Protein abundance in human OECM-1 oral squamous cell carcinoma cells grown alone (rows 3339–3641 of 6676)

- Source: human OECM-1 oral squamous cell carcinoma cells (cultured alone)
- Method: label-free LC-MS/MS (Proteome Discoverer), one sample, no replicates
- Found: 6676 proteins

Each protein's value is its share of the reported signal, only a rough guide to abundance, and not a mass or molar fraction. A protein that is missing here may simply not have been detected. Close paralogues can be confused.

3339. TRIM26 [Q12899]	16 ppm
3340. DNASE2 [O00115]	16 ppm
3341. KPNA1 [P52294]	16 ppm
3342. SEH1L [Q96EE3]	16 ppm
3343. CTCF [P49711]	16 ppm
3344. RETREG3 [Q86VR2]	16 ppm
3345. RHPN2 [Q8IUC4]	16 ppm
3346. RBPMS [Q93062]	16 ppm
3347. RRS1 [Q15050]	16 ppm
3348. STK3 [Q13188]	16 ppm
3349. DIMT1 [Q9UNQ2]	16 ppm
3350. TOE1 [Q96GM8]	16 ppm
3351. RAB22A [Q9UL26]	16 ppm
3352. TMEM11 [P17152]	16 ppm
3353. RABGEF1 [Q9UJ41]	16 ppm
3354. PDCD11 [Q14690]	16 ppm
3355. PCYT2 [Q99447]	16 ppm
3356. TPD52L1 [Q16890]	16 ppm
3357. SUGP2 [Q8IX01]	16 ppm
3358. WDR36 [Q8NI36]	16 ppm
3359. BDH2 [Q9BUT1]	16 ppm
3360. AIDA [Q96BJ3]	16 ppm
3361. METTL16 [Q86W50]	16 ppm
3362. PSME3IP1 [Q9GZU8]	16 ppm
3363. ERI1 [Q8IV48]	16 ppm
3364. CEP250 [Q9BV73]	16 ppm
3365. CEP55 [Q53EZ4]	16 ppm
3366. BLVRA [P53004]	16 ppm
3367. SPECC1L [Q69YQ0]	16 ppm
3368. MVB12A [Q96EY5]	16 ppm
3369. CDC40 [O60508]	16 ppm
3370. GCA [P28676]	16 ppm
3371. ORC3 [Q9UBD5]	16 ppm
3372. IWS1 [Q96ST2]	16 ppm
3373. FIBP [O43427]	16 ppm
3374. DOCK5 [Q9H7D0]	16 ppm
3375. HDDC2 [Q7Z4H3]	16 ppm
3376. CCDC22 [O60826]	16 ppm
3377. ATG5 [Q9H1Y0]	15 ppm
3378. BCKDHB [P21953]	15 ppm
3379. UEVLD [Q8IX04]	15 ppm
3380. GLB1 [P16278]	15 ppm
3381. LARP4 [Q71RC2]	15 ppm
3382. ABR [Q12979]	15 ppm
3383. ARHGAP5 [Q13017]	15 ppm
3384. SMNDC1 [O75940]	15 ppm
3385. DTX3L [Q8TDB6]	15 ppm
3386. SLC25A4 [P12235]	15 ppm
3387. AK6 [Q9Y3D8]	15 ppm
3388. PEDS1 [A5PLL7]	15 ppm
3389. XRN1 [Q8IZH2]	15 ppm
3390. MRPL48 [Q96GC5]	15 ppm
3391. TIA1 [P31483]	15 ppm
3392. TBC1D10B [Q4KMP7]	15 ppm
3393. BABAM2 [Q9NXR7]	15 ppm
3394. FASTKD5 [Q7L8L6]	15 ppm
3395. ACOT8 [O14734]	15 ppm
3396. AKR1C2 [P52895]	15 ppm
3397. SPOUT1 [Q5T280]	15 ppm
3398. SCAF8 [Q9UPN6]	15 ppm
3399. STARD13 [Q9Y3M8]	15 ppm
3400. NDUFB11 [Q9NX14]	15 ppm
3401. CHAF1B [Q13112]	15 ppm
3402. PHPT1 [Q9NRX4]	15 ppm
3403. UNC119B [A6NIH7]	15 ppm
3404. TARS2 [Q9BW92]	15 ppm
3405. DHRS3 [O75911]	15 ppm
3406. USP22 [Q9UPT9]	15 ppm
3407. RABEP2 [Q9H5N1]	15 ppm
3408. RMND5A [Q9H871]	15 ppm
3409. SPIN1 [Q9Y657]	15 ppm
3410. UBE2D1 [P51668]	15 ppm
3411. VPS52 [Q8N1B4]	15 ppm
3412. EHMT2 [Q96KQ7]	15 ppm
3413. NDUFS8 [O00217]	15 ppm
3414. BRD2 [P25440]	15 ppm
3415. CKAP2 [Q8WWK9]	15 ppm
3416. IFT25 [Q9Y547]	15 ppm
3417. ATP5MK [Q96IX5]	15 ppm
3418. BRD3 [Q15059]	15 ppm
3419. MFGE8 [Q08431]	15 ppm
3420. NARS2 [Q96I59]	15 ppm
3421. RPRD2 [Q5VT52]	15 ppm
3422. BCKDHA [P12694]	15 ppm
3423. TACC3 [Q9Y6A5]	15 ppm
3424. ZFP91 [Q96JP5]	15 ppm
3425. CNNM3 [Q8NE01]	15 ppm
3426. PDIA5 [Q14554]	15 ppm
3427. MICALL1 [Q8N3F8]	15 ppm
3428. ALDH4A1 [P30038]	15 ppm
3429. HEATR5B [Q9P2D3]	15 ppm
3430. BUB1B [O60566]	15 ppm
3431. ALG1 [Q9BT22]	15 ppm
3432. HDHD3 [Q9BSH5]	15 ppm
3433. SPRYD7 [Q5W111]	15 ppm
3434. CCZ1B [P86790]	15 ppm
3435. EXOSC9 [Q06265]	15 ppm
3436. KNTC1 [P50748]	15 ppm
3437. TMEM126A [Q9H061]	15 ppm
3438. TTI1 [O43156]	15 ppm
3439. XPNPEP3 [Q9NQH7]	15 ppm
3440. PAWR [Q96IZ0]	15 ppm
3441. RBFOX2 [O43251]	15 ppm
3442. HINT3 [Q9NQE9]	15 ppm
3443. TSPO [P30536]	15 ppm
3444. OCRL [Q01968]	15 ppm
3445. TTPAL [Q9BTX7]	15 ppm
3446. COMMD3 [Q9UBI1]	15 ppm
3447. POLR2G [P62487]	15 ppm
3448. RAB27B [O00194]	15 ppm
3449. ANKS1A [Q92625]	15 ppm
3450. TMTC3 [Q6ZXV5]	15 ppm
3451. TMEM59 [Q9BXS4]	14 ppm
3452. UBE2R2 [Q712K3]	14 ppm
3453. SNF8 [Q96H20]	14 ppm
3454. MRPS24 [Q96EL2]	14 ppm
3455. MPHOSPH10 [O00566]	14 ppm
3456. THBS1 [P07996]	14 ppm
3457. VPS16 [Q9H269]	14 ppm
3458. EHBP1 [Q8NDI1]	14 ppm
3459. MDN1 [Q9NU22]	14 ppm
3460. SPC24 [Q8NBT2]	14 ppm
3461. ARIH2 [O95376]	14 ppm
3462. UNC13D [Q70J99]	14 ppm
3463. RANBP10 [Q6VN20]	14 ppm
3464. PRMT7 [Q9NVM4]	14 ppm
3465. NPC2 [P61916]	14 ppm
3466. RAB27A [P51159]	14 ppm
3467. PUM3 [Q15397]	14 ppm
3468. NDUFC2 [O95298]	14 ppm
3469. INTS14 [Q96SY0]	14 ppm
3470. TUBGCP4 [Q9UGJ1]	14 ppm
3471. GRHL2 [Q6ISB3]	14 ppm
3472. AGFG2 [O95081]	14 ppm
3473. TUBAL3 [A6NHL2]	14 ppm
3474. FN1 [P02751]	14 ppm
3475. BOD1L1 [Q8NFC6]	14 ppm
3476. PGM2L1 [Q6PCE3]	14 ppm
3477. POLE [Q07864]	14 ppm
3478. SMTN [P53814]	14 ppm
3479. BCL10 [O95999]	14 ppm
3480. ANAPC2 [Q9UJX6]	14 ppm
3481. AGA [P20933]	14 ppm
3482. DDX49 [Q9Y6V7]	14 ppm
3483. MKRN2 [Q9H000]	14 ppm
3484. CTU1 [Q7Z7A3]	14 ppm
3485. STEEP1 [Q9H5V9]	14 ppm
3486. LCN2 [P80188]	14 ppm
3487. MTMR1 [Q13613]	14 ppm
3488. MAGED2 [Q9UNF1]	14 ppm
3489. PTAR1 [Q7Z6K3]	14 ppm
3490. EP300 [Q09472]	14 ppm
3491. PTPN6 [P29350]	14 ppm
3492. STAP2 [Q9UGK3]	14 ppm
3493. BRAP [Q7Z569]	14 ppm
3494. TAP1 [Q03518]	14 ppm
3495. CEP41 [Q9BYV8]	14 ppm
3496. KDM5A [P29375]	14 ppm
3497. TSPAN3 [O60637]	14 ppm
3498. TBC1D23 [Q9NUY8]	14 ppm
3499. COL7A1 [Q02388]	14 ppm
3500. MLST8 [Q9BVC4]	14 ppm
3501. CASP6 [P55212]	14 ppm
3502. WDR73 [Q6P4I2]	14 ppm
3503. NDUFB4 [O95168]	14 ppm
3504. CLCC1 [Q96S66]	14 ppm
3505. MSH3 [P20585]	14 ppm
3506. ATP6V0A1 [Q93050]	14 ppm
3507. CTPS2 [Q9NRF8]	14 ppm
3508. CAMSAP1 [Q5T5Y3]	14 ppm
3509. COQ8A [Q8NI60]	14 ppm
3510. C12orf57 [Q99622]	14 ppm
3511. IFIT3 [O14879]	14 ppm
3512. ZMYM2 [Q9UBW7]	14 ppm
3513. MAP4K4 [O95819]	14 ppm
3514. MOB3A [Q96BX8]	14 ppm
3515. CD276 [Q5ZPR3]	14 ppm
3516. CTSZ [Q9UBR2]	14 ppm
3517. ZC3H7A [Q8IWR0]	14 ppm
3518. FYTTD1 [Q96QD9]	14 ppm
3519. TMED1 [Q13445]	14 ppm
3520. NR3C1 [P04150]	14 ppm
3521. CLPTM1L [Q96KA5]	14 ppm
3522. CARNMT1 [Q8N4J0]	14 ppm
3523. MRTFB [Q9ULH7]	14 ppm
3524. IVNS1ABP [Q9Y6Y0]	14 ppm
3525. SULT1A1 [P50225]	14 ppm
3526. MAP7 [Q14244]	14 ppm
3527. TAP2 [Q03519]	14 ppm
3528. TERF2 [Q15554]	14 ppm
3529. SH2D3A [Q9BRG2]	14 ppm
3530. HPF1 [Q9NWY4]	14 ppm
3531. LAMTOR3 [Q9UHA4]	14 ppm
3532. PFDN4 [Q9NQP4]	14 ppm
3533. RBM12B [Q8IXT5]	14 ppm
3534. PSMG3 [Q9BT73]	14 ppm
3535. SRC [P12931]	14 ppm
3536. KDM3A [Q9Y4C1]	14 ppm
3537. MRPL41 [Q8IXM3]	14 ppm
3538. SCO2 [O43819]	14 ppm
3539. POLR3C [Q9BUI4]	14 ppm
3540. SCAI [Q8N9R8]	13 ppm
3541. ELP2 [Q6IA86]	13 ppm
3542. SREK1 [Q8WXA9]	13 ppm
3543. PLEKHA5 [Q9HAU0]	13 ppm
3544. MBNL2 [Q5VZF2]	13 ppm
3545. NACC1 [Q96RE7]	13 ppm
3546. RETSAT [Q6NUM9]	13 ppm
3547. FYCO1 [Q9BQS8]	13 ppm
3548. GK3 [Q14409]	13 ppm
3549. AKT3 [Q9Y243]	13 ppm
3550. GOLPH3L [Q9H4A5]	13 ppm
3551. MYO1F [O00160]	13 ppm
3552. NUDT15 [Q9NV35]	13 ppm
3553. COMMD9 [Q9P000]	13 ppm
3554. TTC27 [Q6P3X3]	13 ppm
3555. POLR2C [P19387]	13 ppm
3556. SORBS3 [O60504]	13 ppm
3557. CSNK1E [P49674]	13 ppm
3558. FLYWCH2 [Q96CP2]	13 ppm
3559. CDK18 [Q07002]	13 ppm
3560. WDR48 [Q8TAF3]	13 ppm
3561. PTMA [P06454]	13 ppm
3562. CPS1 [P31327]	13 ppm
3563. RPAP1 [Q9BWH6]	13 ppm
3564. CC2D1B [Q5T0F9]	13 ppm
3565. CCDC86 [Q9H6F5]	13 ppm
3566. ASAP1 [Q9ULH1]	13 ppm
3567. RIDA [P52758]	13 ppm
3568. WRAP53 [Q9BUR4]	13 ppm
3569. RFX1 [P22670]	13 ppm
3570. DCAF1 [Q9Y4B6]	13 ppm
3571. MRPS10 [P82664]	13 ppm
3572. OSBPL1A [Q9BXW6]	13 ppm
3573. KIF21A [Q7Z4S6]	13 ppm
3574. UQCC3 [Q6UW78]	13 ppm
3575. SPCS1 [Q9Y6A9]	13 ppm
3576. SMAP2 [Q8WU79]	13 ppm
3577. THYN1 [Q9P016]	13 ppm
3578. DNAJC21 [Q5F1R6]	13 ppm
3579. TTK [P33981]	13 ppm
3580. GPX1 [P07203]	13 ppm
3581. CHAMP1 [Q96JM3]	13 ppm
3582. MAP3K2 [Q9Y2U5]	13 ppm
3583. FANCD2 [Q9BXW9]	13 ppm
3584. WARS2 [Q9UGM6]	13 ppm
3585. ANKRD28 [O15084]	13 ppm
3586. CHCHD2 [Q9Y6H1]	13 ppm
3587. NHP2 [Q9NX24]	13 ppm
3588. SETD7 [Q8WTS6]	13 ppm
3589. WDR3 [Q9UNX4]	13 ppm
3590. ITGB6 [P18564]	13 ppm
3591. MTX2 [O75431]	13 ppm
3592. UTP15 [Q8TED0]	13 ppm
3593. ZC3HC1 [Q86WB0]	13 ppm
3594. LZIC [Q8WZA0]	13 ppm
3595. HELZ [P42694]	13 ppm
3596. PDAP1 [Q13442]	13 ppm
3597. EML3 [Q32P44]	13 ppm
3598. CWC27 [Q6UX04]	13 ppm
3599. L1RE1 [Q9UN81]	13 ppm
3600. PBXIP1 [Q96AQ6]	13 ppm
3601. SPRYD4 [Q8WW59]	13 ppm
3602. VIPAS39 [Q9H9C1]	13 ppm
3603. ARFGEF1 [Q9Y6D6]	13 ppm
3604. SMARCA2 [P51531]	13 ppm
3605. FNBP1L [Q5T0N5]	13 ppm
3606. USP13 [Q92995]	13 ppm
3607. OARD1 [Q9Y530]	13 ppm
3608. ABCG2 [Q9UNQ0]	13 ppm
3609. WIPF2 [Q8TF74]	13 ppm
3610. NPEPL1 [Q8NDH3]	13 ppm
3611. COG3 [Q96JB2]	13 ppm
3612. LSM7 [Q9UK45]	13 ppm
3613. STX16 [O14662]	13 ppm
3614. GSDMD [P57764]	13 ppm
3615. ARID4B [Q4LE39]	13 ppm
3616. MTIF2 [P46199]	13 ppm
3617. TIMM29 [Q9BSF4]	13 ppm
3618. PLCD3 [Q8N3E9]	13 ppm
3619. OBSL1 [O75147]	13 ppm
3620. DMAP1 [Q9NPF5]	13 ppm
3621. WDR89 [Q96FK6]	13 ppm
3622. SLX9 [Q9NSI2]	13 ppm
3623. WASH2P [Q6VEQ5]	13 ppm
3624. FNDC3A [Q9Y2H6]	13 ppm
3625. TTC5 [Q8N0Z6]	13 ppm
3626. DPCD [Q9BVM2]	13 ppm
3627. UQCRQ [O14949]	13 ppm
3628. KAT7 [O95251]	13 ppm
3629. MFN1 [Q8IWA4]	13 ppm
3630. OTUD4 [Q01804]	13 ppm
3631. POGLUT1 [Q8NBL1]	13 ppm
3632. RPS4Y1 [P22090]	13 ppm
3633. GSTZ1 [O43708]	13 ppm
3634. DDX55 [Q8NHQ9]	13 ppm
3635. ZNF346 [Q9UL40]	13 ppm
3636. H6PD [O95479]	12 ppm
3637. COG2 [Q14746]	12 ppm
3638. RP2 [O75695]	12 ppm
3639. DLGAP4 [Q9Y2H0]	12 ppm
3640. COMMD2 [Q86X83]	12 ppm
3641. CSNK1G2 [P78368]	12 ppm